# PF3D7_0810200 (ABC1 family, putative), Plasmodium falciparum

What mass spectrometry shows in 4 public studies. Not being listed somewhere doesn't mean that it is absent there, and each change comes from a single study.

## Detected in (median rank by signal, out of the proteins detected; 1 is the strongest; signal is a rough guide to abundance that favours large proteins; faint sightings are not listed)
• gametocytes: no. 720 of 4300 (1 study)
• stage V gametocytes: no. 800 of 2300 (1 study)
• cultured cells: no. 1400 of 3800 (2 studies, 1000 to 1700)
• asexual blood stage (Plasmodium falciparum with Homo sapiens): no. 1800 of 5900 (1 study)